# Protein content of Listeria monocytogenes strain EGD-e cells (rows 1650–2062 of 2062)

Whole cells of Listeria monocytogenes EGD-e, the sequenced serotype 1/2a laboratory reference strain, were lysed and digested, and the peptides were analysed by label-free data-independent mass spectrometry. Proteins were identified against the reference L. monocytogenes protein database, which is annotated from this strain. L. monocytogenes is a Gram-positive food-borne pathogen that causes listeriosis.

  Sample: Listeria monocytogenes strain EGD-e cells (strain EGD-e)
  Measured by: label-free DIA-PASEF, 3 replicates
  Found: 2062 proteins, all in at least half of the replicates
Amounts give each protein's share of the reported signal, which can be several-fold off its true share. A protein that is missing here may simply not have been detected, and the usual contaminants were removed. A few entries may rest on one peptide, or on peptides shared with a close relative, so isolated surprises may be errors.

Lmo0771 protein (lmo0771): 39 ppm; Lmo1727 protein (lmo1727): 39 ppm; Heme A synthase (ctaA): 39 ppm, detected in 2 of 3; Lmo0338 protein (lmo0338): 39 ppm; Lmo1180 protein (lmo1180): 39 ppm, detected in 2 of 3; Protoheme IX farnesyltransferase (ctaB): 39 ppm; Lmo0637 protein (lmo0637): 39 ppm; Lmo0649 protein (lmo0649): 39 ppm; Adenine DNA glycosylase (lmo1689): 39 ppm; carbonic anhydrase (lmo0811): 39 ppm; Lmo0883 protein (lmo0883): 39 ppm; Lmo2059 protein (lmo2059): 39 ppm; Lmo1671 protein (lmo1671): 38 ppm; Heme-degrading monooxygenase (isdG): 38 ppm; Fosfomycin resistance protein FosX (fosX): 38 ppm; Lmo0517 protein (lmo0517): 38 ppm.
Pyruvate, phosphate dikinase (lmo1867): 38 ppm; Lmo2160 protein (lmo2160): 38 ppm; Quaternary amine transport ATP-binding protein (opuCA): 38 ppm; GTP 3',8-cyclase (moaA): 38 ppm; Fructosamine deglycase (lmo1998): 38 ppm; Lmo0652 protein (lmo0652): 38 ppm, detected in 2 of 3; Lmo2233 protein (lmo2233): 38 ppm; Lmo0869 protein (lmo0869): 38 ppm; Sensor histidine kinase (lmo1021): 38 ppm; Probable transaldolase 2 (tal2): 38 ppm; Lmo2519 protein (lmo2519): 38 ppm, detected in 2 of 3; Lmo0646 protein (lmo0646): 38 ppm; Lmo1224 protein (lmo1224): 38 ppm; 2-C-methyl-D-erythritol 4-phosphate cytidylyltransferase (ispD): 38 ppm; Lmo2683 protein (lmo2683): 38 ppm; Lmo2646 protein (lmo2646): 38 ppm.
Histidinol-phosphatase (hisJ): 37 ppm; Lmo1981 protein (lmo1981): 37 ppm; Lmo0485 protein (lmo0485): 37 ppm; Lmo1391 protein (lmo1391): 37 ppm; Lmo0455 protein (lmo0455): 37 ppm; Lmo0904 protein (lmo0904): 37 ppm; Lmo2761 protein (lmo2761): 37 ppm; Lmo2349 protein (lmo2349): 37 ppm; Lmo1720 protein (lmo1720): 37 ppm; Lmo0756 protein (lmo0756): 37 ppm; Lmo0408 protein (lmo0408): 37 ppm; Lmo1865 protein (lmo1865): 37 ppm; Lmo2334 protein (lmo2334): 37 ppm; Lmo1943 protein (lmo1943): 37 ppm; Lmo2234 protein (lmo2234): 36 ppm; Lmo0366 protein (lmo0366): 36 ppm.
CbiF protein (cbiF): 36 ppm; Lmo1686 protein (lmo1686): 36 ppm; precorrin-2 dehydrogenase (lmo1141): 36 ppm; Lmo2441 protein (lmo2441): 36 ppm; Lmo0769 protein (lmo0769): 36 ppm, detected in 2 of 3; Putative N-acetylmannosamine-6-phosphate 2-epimerase (nanE): 36 ppm; Lmo2721 protein (lmo2721): 36 ppm; Ascorbate-specific PTS system EIIA component (lmo2668): 36 ppm; Glycine betaine transporter BetL (betL): 36 ppm; Lmo0497 protein (lmo0497): 36 ppm; Lmo0940 protein (lmo0940): 36 ppm; Lmo0325 protein (lmo0325): 36 ppm; Lmo2368 protein (lmo2368): 36 ppm; Endonuclease III (nth): 36 ppm; Lmo1123 protein (lmo1123): 36 ppm; Lmo0028 protein (lmo0028): 36 ppm.
Lmo2768 protein (lmo2768): 35 ppm; Flagellar hook-associated protein 1 (flgK): 35 ppm; 2-isopropylmalate synthase (leuA): 35 ppm; Lmo1215 protein (lmo1215): 35 ppm; Lmo2044 protein (lmo2044): 35 ppm; Lmo0420 protein (lmo0420): 35 ppm; Lmo0966 protein (lmo0966): 35 ppm; Lmo0512 protein (lmo0512): 35 ppm, detected in 2 of 3; Regulatory protein similar to Salmonella typhimurium PocR protein (lmo1150): 35 ppm; Probable nitronate monooxygenase (lmo2170): 35 ppm; Lmo1242 protein (lmo1242): 34 ppm; Lmo0858 protein (lmo0858): 34 ppm; ComE operon protein 2 (comEB): 34 ppm; Lmo1728 protein (lmo1728): 34 ppm; Lmo2585 protein (lmo2585): 34 ppm; Lmo2516 protein (lmo2516): 34 ppm.
Thiamine-phosphate synthase (thiE): 34 ppm, detected in 2 of 3; Lmo1694 protein (lmo1694): 34 ppm; Putative integrase (int): 34 ppm; Lmo0360 protein (lmo0360): 34 ppm; Release factor glutamine methyltransferase (prmC): 34 ppm; Protein gp29 (lmo2274): 34 ppm; Amino-terminal domain similar to transcription regulators (lmo2820): 34 ppm; Glutamate 5-kinase (proB): 34 ppm; Flagellar motor switch protein FliM (lmo0699): 34 ppm; Lmo2406 protein (lmo2406): 34 ppm; Lmo2400 protein (lmo2400): 34 ppm; Lmo2260 protein (lmo2260): 33 ppm; Lmo0075 protein (lmo0075): 33 ppm, detected in 2 of 3; Lmo2339 protein (lmo2339): 33 ppm; Lmo0979 protein (lmo0979): 33 ppm; Lmo0951 protein (lmo0951): 33 ppm.
Lmo1613 protein (lmo1613): 33 ppm; Lmo1730 protein (lmo1730): 33 ppm; Lmo2429 protein (lmo2429): 33 ppm; Lmo2107 protein (lmo2107): 33 ppm; Probable cadmium-transporting ATPase (lmo1853): 33 ppm; tRNA pseudouridine synthase A (truA): 33 ppm; Lmo0757 protein (lmo0757): 33 ppm, detected in 2 of 3; Phosphate-binding protein (lmo2499): 33 ppm; Lmo2648 protein (lmo2648): 33 ppm; Low temperature requirement C protein, also similar to B. subtilis YutG protein (ltrC): 33 ppm; Lmo2789 protein (lmo2789): 33 ppm; Lmo0609 protein (lmo0609): 33 ppm; Lmo2320 protein (lmo2320): 33 ppm; Lmo2762 protein (lmo2762): 33 ppm; Lmo2240 protein (lmo2240): 33 ppm; Lmo2130 protein (lmo2130): 32 ppm.
Lmo0574 protein (lmo0574): 32 ppm; DNA 5'-3' helicase (lmo0157): 32 ppm; Lmo2028 protein (lmo2028): 32 ppm; Endoribonuclease YbeY (ybeY): 32 ppm; Lmo2540 protein (lmo2540): 32 ppm; Ferredoxin--NADP reductase 1 (lmo1961): 32 ppm; Lmo0875 protein (lmo0875): 32 ppm; Lmo0911 protein (lmo0911): 32 ppm; OpuCC protein (opuCC): 32 ppm; Imidazoleglycerol-phosphate dehydratase (hisB): 32 ppm, detected in 2 of 3; Lmo0945 protein (lmo0945): 32 ppm; Lmo1869 protein (lmo1869): 32 ppm; Bacteriophage A118 gp65 protein (lmo2304): 32 ppm; Lmo1213 protein (lmo1213): 32 ppm; Lmo2772 protein (lmo2772): 32 ppm; Heme sensor protein HssS (lmo2582): 32 ppm.
Lmo1719 protein (lmo1719): 32 ppm; Lmo0546 protein (lmo0546): 32 ppm; Lmo0606 protein (lmo0606): 32 ppm; Lmo0759 protein (lmo0759): 31 ppm; tRNA(Met) cytidine acetate ligase (tmcAL): 31 ppm; Lmo1884 protein (lmo1884): 31 ppm; Lmo1913 protein (lmo1913): 31 ppm; Lmo1970 protein (lmo1970): 31 ppm; Lmo2639 protein (lmo2639): 31 ppm; Lmo0629 protein (lmo0629): 31 ppm; Lmo0752 protein (lmo0752): 31 ppm, detected in 2 of 3; Lmo1172 protein (lmo1172): 31 ppm; Lmo1777 protein (lmo1777): 31 ppm; Lmo0274 protein (lmo0274): 31 ppm; Lmo2088 protein (lmo2088): 31 ppm; Lmo2084 protein (lmo2084): 31 ppm.
Uncharacterized lipoprotein Lmo0207 (lmo0207): 31 ppm; histidine kinase (phoR): 31 ppm; Lmo1165 protein (lmo1165): 30 ppm; Lmo0840 protein (lmo0840): 30 ppm; [Ribosomal protein bS18]-alanine N-acetyltransferase (lmo2076): 30 ppm; Lmo2094 protein (lmo2094): 30 ppm; Lmo0189 protein (lmo0189): 30 ppm; Dihydroorotate dehydrogenase B (NAD(+)), catalytic subunit (pyrD): 30 ppm; Lmo0247 protein (lmo0247): 30 ppm; Lmo0689 protein (lmo0689): 30 ppm; Large ribosomal subunit protein bL34 (rpmH): 30 ppm, detected in 2 of 3; Malonate-semialdehyde dehydrogenase (iolA): 30 ppm, detected in 2 of 3; Lmo1216 protein (lmo1216): 30 ppm; CspD protein (cspD): 30 ppm; Lmo1000 protein (lmo1000): 30 ppm; Adapter protein MecA (mecA): 30 ppm.
Lmo0580 protein (lmo0580): 29 ppm; Transketolase (lmo0342): 29 ppm; Uncharacterized peptidase Lmo0363 (lmo0363): 29 ppm; Molybdopterin molybdenumtransferase (lmo1042): 29 ppm; Ammonium transporter (lmo1516): 29 ppm, detected in 2 of 3; Two-component response phosphate regulator (phoP): 29 ppm; Lmo0134 protein (lmo0134): 29 ppm; Lmo2352 protein (lmo2352): 29 ppm; Lmo2437 protein (lmo2437): 29 ppm; Lmo1788 protein (lmo1788): 29 ppm; Lmo1049 protein (lmo1049): 29 ppm, detected in 2 of 3; phosphoenolpyruvate--glycerone phosphotransferase (lmo2697): 29 ppm; Lmo0792 protein (lmo0792): 29 ppm; Lmo1974 protein (lmo1974): 29 ppm; Putative membrane protein (lmo0559): 29 ppm; Putative 3-methyladenine DNA glycosylase (lmo0928): 29 ppm.
Lmo1791 protein (lmo1791): 29 ppm; Transketolase (lmo2660): 28 ppm; Lmo1736 protein (lmo1736): 28 ppm; inorganic diphosphatase (lmo0339): 28 ppm; Lmo0524 protein (lmo0524): 28 ppm; N-acetylglucosaminyldiphosphoundecaprenol N-acetyl-beta-D-mannosaminyltransferase (lmo2521): 28 ppm; Lmo2007 protein (lmo2007): 28 ppm; Lmo2029 protein (lmo2029): 28 ppm; Lmo0634 protein (lmo0634): 28 ppm; EutA protein (eutA): 28 ppm, detected in 2 of 3; Lmo0914 protein (lmo0914): 28 ppm, detected in 2 of 3; Lmo0670 protein (lmo0670): 28 ppm; Putative peptidoglycan bound protein (LPXTG motif) (lmo2178): 28 ppm; CCA-adding enzyme (cca): 28 ppm; ATP phosphoribosyltransferase regulatory subunit (hisZ): 28 ppm, detected in 2 of 3; Protein SprT-like (lmo0899): 28 ppm.
Lmo0418 protein (lmo0418): 28 ppm; DNA repair protein RecO (recO): 28 ppm; Lmo2665 protein (lmo2665): 27 ppm; 5-formyltetrahydrofolate cyclo-ligase (lmo1336): 27 ppm; o-succinylbenzoate synthase (menC): 27 ppm; Lmo2765 protein (lmo2765): 27 ppm, detected in 2 of 3; Phosphoribosyl-ATP pyrophosphatase (hisE): 27 ppm; Lmo1789 protein (lmo1789): 27 ppm; Lmo1969 protein (lmo1969): 27 ppm; Lmo1968 protein (lmo1968): 27 ppm; Lmo1340 protein (lmo1340): 27 ppm; Lmo1712 protein (lmo1712): 27 ppm; Lmo0654 protein (lmo0654): 27 ppm; Lmo1976 protein (lmo1976): 27 ppm; N-(5'-phosphoribosyl)anthranilate isomerase (trpF): 27 ppm; Lmo0887 protein (lmo0887): 27 ppm, detected in 2 of 3.
Lmo2833 protein (lmo2833): 27 ppm, detected in 2 of 3; Lmo0658 protein (lmo0658): 27 ppm; Lmo2781 protein (lmo2781): 27 ppm; Lmo2161 protein (lmo2161): 27 ppm; Lmo2017 protein (lmo2017): 27 ppm; Lmo1733 protein (lmo1733): 26 ppm; Lmo1188 protein (lmo1188): 26 ppm; Phosphoribosylglycinamide formyltransferase (purN): 26 ppm; Lmo0528 protein (lmo0528): 26 ppm; Lmo0777 protein (lmo0777): 26 ppm, detected in 2 of 3; UPF0178 protein Lmo1456 (lmo1456): 26 ppm; O-succinylhomoserine sulfhydrylase (lmo0595): 26 ppm; Lmo0450 protein (lmo0450): 26 ppm; Lmo2306 protein (lmo2306): 26 ppm; Lmo1256 protein (lmo1256): 26 ppm; Lmo2241 protein (lmo2241): 26 ppm.
Lmo0359 protein (lmo0359): 26 ppm; Lmo2729 protein (lmo2729): 26 ppm; Lmo1038 protein (lmo1038): 26 ppm; Lmo0529 protein (lmo0529): 25 ppm, detected in 2 of 3; Lmo2436 protein (lmo2436): 25 ppm; Lmo2745 protein (lmo2745): 25 ppm; DHA Aldolase (fsa_like): 25 ppm; Putative ABC transporter ATP-binding protein lmo1207 (lmo1207): 25 ppm, detected in 2 of 3; Modulates DNA topology (lmo1412): 25 ppm; Lmo2795 protein (lmo2795): 25 ppm; Lmo1076 protein (lmo1076): 25 ppm; Lmo1690 protein (lmo1690): 25 ppm; Lmo1152 protein (lmo1152): 25 ppm; Lmo0411 protein (lmo0411): 25 ppm; Lmo0260 protein (lmo0260): 25 ppm; Lmo0812 protein (lmo0812): 25 ppm.
Lmo2580 protein (lmo2580): 25 ppm, detected in 2 of 3; Lmo2760 protein (lmo2760): 25 ppm; Tagatose-6-phosphate kinase (lmo2095): 24 ppm, detected in 2 of 3; Ferrous iron transport protein B (lmo2105): 24 ppm; Acetolactate synthase small subunit (ilvN): 24 ppm; Lmo1418 protein (lmo1418): 24 ppm; Lmo1734 protein (lmo1734): 24 ppm, detected in 2 of 3; Lmo2813 protein (lmo2813): 24 ppm; Lmo2378 protein (lmo2378): 24 ppm, detected in 2 of 3; Lmo1739 protein (lmo1739): 24 ppm; Lmo1166 protein (lmo1166): 23 ppm; Lmo2227 protein (lmo2227): 23 ppm, detected in 2 of 3; Lmo1307 protein (lmo1307): 23 ppm; Lmo2578 protein (lmo2578): 23 ppm; C-terminal domain similar to glycerophosphoryl diester phosphodiesterase (lmo0616): 23 ppm; Energy-coupling factor transporter transmembrane protein EcfT (ecfT): 23 ppm.
Lmo1798 protein (lmo1798): 23 ppm; Lmo2140 protein (lmo2140): 23 ppm, detected in 2 of 3; phosphoenolpyruvate--glycerone phosphotransferase (lmo2696): 23 ppm; Lmo1153 protein (lmo1153): 23 ppm; Metal (Zinc) transport protein (ABC transporter,permease protein) (zurM): 23 ppm; CbiH protein (cbiH): 23 ppm; Lmo0217 protein (lmo0217): 23 ppm; 4-hydroxy-3-methylbut-2-enyl diphosphate reductase (ispH): 22 ppm; Hydroxymethylpyrimidine/phosphomethylpyrimidine kinase (lmo0317): 22 ppm; PduQ protein (pduQ): 22 ppm, detected in 2 of 3; Putative agmatine deiminase 1 (aguA1): 22 ppm, detected in 2 of 3; Lmo1142 protein (lmo1142): 22 ppm; Ascorbate-specific PTS system EIIA component (lmo2099): 22 ppm; Lmo1155 protein (lmo1155): 22 ppm; GbuB protein (gbuB): 22 ppm; Putrescine carbamoyltransferase (ptcA): 22 ppm.
Arginine deiminase (arcA): 22 ppm; Lmo0768 protein (lmo0768): 22 ppm, detected in 2 of 3; Sulfur carrier protein FdhD (fdhD): 22 ppm, detected in 2 of 3; Multidrug export protein MepA (lmo2087): 22 ppm; FAD synthetase (ribC): 22 ppm; CbiK protein (cbiK): 21 ppm, detected in 2 of 3; Histidinol dehydrogenase (hisD): 21 ppm; Lmo2771 protein (lmo2771): 21 ppm; Lmo0917 protein (lmo0917): 21 ppm; Lmo0032 protein (lmo0032): 21 ppm; Lmo1517 protein (lmo1517): 21 ppm; Lmo0150 protein (lmo0150): 21 ppm, detected in 2 of 3; Lmo0068 protein (lmo0068): 21 ppm; Cobyric acid synthase (cobQ): 20 ppm; Lmo1625 protein (lmo1625): 20 ppm, detected in 2 of 3; Lmo1419 protein (lmo1419): 20 ppm.
Lmo2493 protein (lmo2493): 20 ppm, detected in 2 of 3; Putative portal protein (lmo2299): 20 ppm; ESAT-6-like protein (lmo0056): 20 ppm, detected in 2 of 3; Lmo2835 protein (lmo2835): 20 ppm; Argininosuccinate synthase (argG): 20 ppm; Internalin G (inlG): 20 ppm; Lmo1464 protein (lmo1464): 20 ppm, detected in 2 of 3; Lmo2440 protein (lmo2440): 19 ppm, detected in 2 of 3; Lmo0459 protein (lmo0459): 19 ppm; Lmo0108 protein (lmo0108): 19 ppm; Segregation and condensation protein B (scpB): 19 ppm; Sucrose phosphorylase (lmo2735): 19 ppm, detected in 2 of 3; Lmo2407 protein (lmo2407): 19 ppm, detected in 2 of 3; Ethanolamine ammonia-lyase small subunit (eutC): 19 ppm; Holliday junction resolvase RecU (recU): 19 ppm; Putative secreted protein (lmo0478): 19 ppm.
Lmo2748 protein (lmo2748): 19 ppm; Lmo2670 protein (lmo2670): 19 ppm; Lmo1997 protein (lmo1997): 19 ppm, detected in 2 of 3; Lmo0910 protein (lmo0910): 19 ppm, detected in 2 of 3; Lmo2070 protein (lmo2070): 18 ppm, detected in 2 of 3; Lmo1648 protein (lmo1648): 18 ppm, detected in 2 of 3; Lmo2309 protein (lmo2309): 18 ppm, detected in 2 of 3; ATP phosphoribosyltransferase (hisG): 18 ppm, detected in 2 of 3; RsbS protein (rsbS): 18 ppm; Lmo2382 protein (lmo2382): 18 ppm; Lmo1461 protein (lmo1461): 18 ppm; Flagellar hook protein FlgE (lmo0697): 18 ppm; Lmo0986 protein (lmo0986): 18 ppm; Lmo0294 protein (lmo0294): 18 ppm, detected in 2 of 3; Lmo1140 protein (lmo1140): 18 ppm; Lmo1035 protein (lmo1035): 17 ppm.
Lmo1909 protein (lmo1909): 17 ppm; Lmo2749 protein (lmo2749): 17 ppm; Lmo1778 protein (lmo1778): 17 ppm; Lmo2733 protein (lmo2733): 17 ppm; Lmo0322 protein (lmo0322): 17 ppm; Listeriolysin O (hly): 17 ppm; Lmo1024 protein (lmo1024): 17 ppm; UPF0344 protein lmo2265 (lmo2265): 17 ppm, detected in 2 of 3; Imidazole glycerol phosphate synthase subunit HisF (hisF): 17 ppm; Lmo2800 protein (lmo2800): 17 ppm; choloylglycine hydrolase (lmo2067): 17 ppm; Lmo0939 protein (lmo0939): 17 ppm; Cobalt-precorrin-5B C(1)-methyltransferase (cbiD): 17 ppm, detected in 2 of 3; Chemotaxis protein CheY (cheY): 17 ppm; Lmo1382 protein (lmo1382): 17 ppm, detected in 2 of 3; 1-(5-phosphoribosyl)-5-[(5-phosphoribosylamino)methylideneamino] imidazole-4-carboxamide isomerase (hisA): 16 ppm, detected in 2 of 3.
Lmo0671 protein (lmo0671): 16 ppm; Lmo2097 protein (lmo2097): 16 ppm; L-threonine kinase (lmo1170): 16 ppm; Lmo0060 protein (lmo0060): 15 ppm; 5-dehydro-2-deoxygluconokinase (iolC): 15 ppm; Glutamate/gamma-aminobutyrate antiporter (lmo2362): 15 ppm, detected in 2 of 3; Lmo0296 protein (lmo0296): 15 ppm; Lmo2798 protein (lmo2798): 15 ppm; Lmo2375 protein (lmo2375): 15 ppm, detected in 2 of 3; Lmo1143 protein (lmo1143): 15 ppm; Lmo1043 protein (lmo1043): 15 ppm; Lmo1154 protein (lmo1154): 15 ppm; Lmo0295 protein (lmo0295): 15 ppm; DNA polymerase IV (dinB): 14 ppm, detected in 2 of 3; Lmo1151 protein (lmo1151): 14 ppm, detected in 2 of 3; Lmo2454 protein (lmo2454): 14 ppm, detected in 2 of 3.
Lmo0345 protein (lmo0345): 14 ppm, detected in 2 of 3; Lmo2579 protein (lmo2579): 14 ppm; Lmo0704 protein (lmo0704): 13 ppm, detected in 2 of 3; site-specific DNA-methyltransferase (adenine-specific) (lmo1119): 13 ppm; Lmo2644 protein (lmo2644): 13 ppm; Lmo0947 protein (lmo0947): 13 ppm; Lmo2724 protein (lmo2724): 13 ppm; Lmo2062 protein (lmo2062): 12 ppm; Peptidoglycan O-acetyltransferase OatA (oatA): 12 ppm; Lmo1031 protein (lmo1031): 12 ppm; Ribonuclease P protein component (rnpA): 12 ppm, detected in 2 of 3; Lmo0648 protein (lmo0648): 12 ppm, detected in 2 of 3; Lmo0590 protein (lmo0590): 12 ppm; Lmo0428 protein (lmo0428): 12 ppm, detected in 2 of 3; Hemin/hemoglobin-binding protein 2 (hbp2): 12 ppm; Uroporphyrinogen-III C-methyltransferase (lmo1201): 12 ppm.
Lmo1761 protein (lmo1761): 11 ppm, detected in 2 of 3; Tyrosine recombinase XerC (xerC): 11 ppm, detected in 2 of 3; Putative peptidoglycan bound protein (LPXTG motif) (lmo0160): 11 ppm; 3-isopropylmalate dehydratase large subunit (leuC): 11 ppm, detected in 2 of 3; Lmo0407 protein (lmo0407): 11 ppm, detected in 2 of 3; Lmo2345 protein (lmo2345): 11 ppm, detected in 2 of 3; Lmo1500 protein (lmo1500): 11 ppm, detected in 2 of 3; Cell wall protein Lmo0880 (lmo0880): 11 ppm; Cobyrinate a,c-diamide synthase (cbiA): 10 ppm, detected in 2 of 3; Lmo2845 protein (lmo2845): 10 ppm, detected in 2 of 3; Lmo0481 protein (lmo0481): 10 ppm; Lmo1179 protein (lmo1179): 10 ppm; UPF0337 protein lmo2158 (lmo2158): 10 ppm, detected in 2 of 3; Lmo2377 protein (lmo2377): 10 ppm, detected in 2 of 3; Lmo1618 protein (lmo1618): 9.7 ppm, detected in 2 of 3; Lmo2851 protein (lmo2851): 9.7 ppm, detected in 2 of 3.
Lmo2176 protein (lmo2176): 9.2 ppm, detected in 2 of 3; Anthranilate phosphoribosyltransferase (trpD): 9.2 ppm, detected in 2 of 3; Lmo2162 protein (lmo2162): 9 ppm; Lmo2572 protein (lmo2572): 8.9 ppm, detected in 2 of 3; Internalin H (inlH): 8.8 ppm, detected in 2 of 3; Lmo1244 protein (lmo1244): 8.7 ppm, detected in 2 of 3; Lmo0502 protein (lmo0502): 8.2 ppm, detected in 2 of 3; Lmo0398 protein (lmo0398): 8.2 ppm; Lmo2015 protein (lmo2015): 8 ppm, detected in 2 of 3; Lmo0543 protein (lmo0543): 8 ppm, detected in 2 of 3; Lmo1159 protein (lmo1159): 8 ppm, detected in 2 of 3; Lmo0426 protein (lmo0426): 7.9 ppm, detected in 2 of 3; Lmo1135 protein (lmo1135): 7.8 ppm; Lmo2595 protein (lmo2595): 7.4 ppm, detected in 2 of 3; Lmo2246 protein (lmo2246): 7 ppm; Ascorbate-specific PTS system EIIC component (lmo2649): 6.7 ppm, detected in 2 of 3.
Lmo0174 protein (lmo0174): 6.6 ppm; Lmo0688 protein (lmo0688): 6.2 ppm; 3D-(3,5/4)-trihydroxycyclohexane-1,2-dione hydrolase (iolD): 6.1 ppm, detected in 2 of 3; Lmo0713 protein (lmo0713): 6 ppm, detected in 2 of 3; CbiG protein (cbiG): 6 ppm, detected in 2 of 3; Lmo0740 protein (lmo0740): 5.9 ppm, detected in 2 of 3; Lmo2356 protein (lmo2356): 5.1 ppm; Lmo2301 protein (lmo2301): 5.1 ppm; Lmo0655 protein (lmo0655): 4.8 ppm, detected in 2 of 3; Lmo0133 protein (lmo0133): 4.4 ppm, detected in 2 of 3; methylated-DNA--[protein]-cysteine S-methyltransferase (lmo2242): 4.3 ppm; histidine kinase (lmo2679): 3.9 ppm, detected in 2 of 3; Lmo2435 protein (lmo2435): 3.5 ppm, detected in 2 of 3.